Title: Serum proteins in multiple myeloma patients compared with healthy controls

Serum from people with multiple myeloma and from healthy controls was compared by isobaric-tag quantitative proteomics. Multiple myeloma is a cancer of plasma cells. The malignant clone usually secretes one monoclonal immunoglobulin and often suppresses normal antibody production by the remaining plasma cells.

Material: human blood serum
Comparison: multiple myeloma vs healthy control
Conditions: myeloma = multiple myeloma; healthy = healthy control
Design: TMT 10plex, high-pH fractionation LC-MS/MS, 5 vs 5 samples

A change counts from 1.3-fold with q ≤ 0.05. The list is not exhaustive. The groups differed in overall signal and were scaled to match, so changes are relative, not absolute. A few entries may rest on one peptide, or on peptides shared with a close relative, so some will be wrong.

Of 142 proteins tested, 3 were higher and 10 lower in “myeloma” than in “healthy”.

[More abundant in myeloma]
gene	accession	protein_name	factor	replicates_agreeing	q
TMSB4X	P62328	Thymosin beta-4	3.5x	5/5	0.02
VWF	P04275	von Willebrand factor	1.5x	5/5	0.02
C9	P02748	Complement component C9	1.5x	5/5	0.02

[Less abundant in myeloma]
gene_or_accession	protein_id	description	factor	replicates_agreeing	q
IGHA1	P01876	Immunoglobulin heavy constant alpha 1	3.2x	5/5	0.02
IGKV2-30	P06310	Immunoglobulin kappa variable 2-30	3.1x	5/5	0.009
IGHV3-74	A0A0B4J1X5	Immunoglobulin heavy variable 3-74	3x	5/5	0.01
IGKV4-1	P06312	Immunoglobulin kappa variable 4-1	2.5x	5/5	0.02
JCHAIN	P01591	Immunoglobulin J chain	2.5x	5/5	0.02
IGHM	P01871	Immunoglobulin heavy constant mu	2.3x	5/5	0.01
CD5L	O43866	CD5 antigen-like	2.2x	5/5	0.01
IGKV3-20	P01619	Immunoglobulin kappa variable 3-20	2.1x	5/5	0.04
IGKC	P01834	Immunoglobulin kappa constant	2x	5/5	0.02
P0DOX7	P0DOX7	Immunoglobulin kappa light chain	1.9x	5/5	0.01

Most of the decreases are polyclonal immunoglobulin components: IgA and IgM heavy constant chains, the J chain that links them, kappa chains and several variable regions. This fits the suppression of normal antibodies, known as immunoparesis, that is typical of myeloma. Thymosin beta-4 and von Willebrand factor are released by platelets and endothelium, so their rise may partly reflect clotting or sample handling and not only disease.